TSR1 Ribosome biogenesis protein TSR1, Saccharomyces cerevisiae

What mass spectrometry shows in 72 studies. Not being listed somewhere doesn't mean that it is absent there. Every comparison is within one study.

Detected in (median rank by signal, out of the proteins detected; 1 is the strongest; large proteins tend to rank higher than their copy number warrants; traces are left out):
cultured cells; rank 1000 of 3400 (64 studies, middle half 840 to 1500)
meiotic cells; rank 1700 of 2600 (1 study)

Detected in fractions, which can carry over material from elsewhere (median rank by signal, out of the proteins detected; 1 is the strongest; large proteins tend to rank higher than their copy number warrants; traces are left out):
cultured cells, 78,000 g pellet; rank 340 of 2800 (1 study)
cultured cells, nucleus; rank 540 of 3400 (1 study)
cultured cells, crude membranes; rank 630 of 3500 (1 study)
cultured cells, soluble fraction; rank 560 of 2700 (2 studies, 490 to 620)
cultured cells, cytosol; rank 590 of 2600 (1 study)
cultured cells, chromatin; rank 830 of 4300 (2 studies, 720 to 930)
cultured cells, insoluble fraction; rank 710 of 2800 (1 study)
cultured cells, 24,000 g pellet; rank 810 of 3400 (1 study)

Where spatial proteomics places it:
cytosol; yeast cells

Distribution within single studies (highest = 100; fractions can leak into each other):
fractions of cultured cells: crude membranes 100, whole 74, carbonate-washed membranes 38, ER membranes, Rtn1 immunoisolation 25
fractions of cultured cells: 78,000 g pellet 100, cytosol 59, 24,000 g pellet 39, 1,000 g pellet 32, down to 6,000 g pellet 20

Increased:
2 h recovery vs YPE growth, wild type, in Saccharomyces cerevisiae cells: 1.8× (n=3)

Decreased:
tunicamycin (4 h) vs untreated, in wild-type Saccharomyces cerevisiae cells grown in SCD medium: 1.7× (n=4)
tunicamycin (4 h) vs untreated, in rpn4 deletion cells, in wild-type Saccharomyces cerevisiae cells grown in SCD medium: 1.6× (n=4)
nitrogen limitation (C/N 50) vs carbon limitation, in Saccharomyces cerevisiae chemostat cultures at dilution rate 0.2 per hour: 1.3× (n=2)
8 mM DTT (2 h) vs untreated, in whole-cell homogenate of Saccharomyces cerevisiae (strain SSY122) cells grown in SCD medium: 1.5× (n=3)
ethanol vs glucose as carbon source, wild type, in Saccharomyces cerevisiae cells: 1.6× (n=4)

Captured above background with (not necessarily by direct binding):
eGFP-Atg8 pull-down (wild-type Ede1) vs untagged control, in anti-GFP pull-downs from rapamycin-treated Saccharomyces cerevisiae cells: 17× (n=4)
eGFP-Atg8 pull-down (Ede1 AIM mutant) vs untagged control, in anti-GFP pull-downs from rapamycin-treated Saccharomyces cerevisiae cells: 20× (n=4)
eGFP-Atg8 pull-down vs untagged control, in anti-GFP pull-downs from rapamycin-treated Saccharomyces cerevisiae cells: 2.9× (n=4)
eIF2A-TAP pull-down vs total lysate input, in Saccharomyces cerevisiae eIF2A-TAP strain with catalytic-dead Xrn1 (D206A), grown in YPGlu medium: 6.5× (n=6)
Myc-tagged N-terminal deletion Stm1 pull-down vs control pull-down, in anti-Myc pull-downs from Saccharomyces cerevisiae cells: quantified only in Stm1 deltaN (n=3)

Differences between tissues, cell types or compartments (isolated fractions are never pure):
Elo3-isolated ER membranes vs whole cell lysate, in Saccharomyces cerevisiae cells expressing Elo3 bait grown in SCD complete medium: 3.2× lower (n=3)
Rtn1-isolated ER membranes vs whole cell lysate, in Saccharomyces cerevisiae cells expressing Rtn1 bait grown in SCD complete medium: 2.9× lower (n=3)

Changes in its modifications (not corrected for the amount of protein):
S358 phosphorylation (Q07381): starvation vs exponential growth, in Saccharomyces cerevisiae BY4741 cells: 4× lower (n=2)
S673 phosphorylation (Q07381): nocodazole mitotic arrest (90 min) vs early S-phase (30 min) after release from G1, in W303 Saccharomyces cerevisiae cells synchronized in G1 with alpha factor and released: 1.7× lower (n=3)